== Oryza sativa KOB1 (Probable voltage-gated potassium channel subunit beta) [Q40648] ==

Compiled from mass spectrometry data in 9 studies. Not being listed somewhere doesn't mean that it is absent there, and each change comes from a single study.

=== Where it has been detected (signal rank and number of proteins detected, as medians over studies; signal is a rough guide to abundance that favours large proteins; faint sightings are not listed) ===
* leaf — rank 610 of 6800 (6 studies, 360 to 3100)
* shoot (Oryza sativa with Rhizoctonia solani) — rank 540 of 4300 (1 study)
* seedling — rank 580 of 4200 (1 study)
* shoot — rank 600 of 4300 (1 study)
* seed — rank 750 of 6000 (1 study)
* anther — rank 560 of 1700 (1 study)
* leaf (Oryza sativa with Magnaporthe oryzae) — rank 1300 of 2300 (1 study)

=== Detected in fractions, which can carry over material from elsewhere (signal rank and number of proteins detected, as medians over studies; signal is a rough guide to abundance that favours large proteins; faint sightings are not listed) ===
* shoot, extracellular vesicles — rank 550 of 3900 (1 study)
* shoot, extracellular vesicles (Oryza sativa with Rhizoctonia solani) — rank 740 of 3300 (1 study)

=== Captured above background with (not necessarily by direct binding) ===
* pull-downs from native extracts of 2-week-old rice seedlings | pull-down from GPX1-overexpressing line vs wild type | 4.3x (n=3)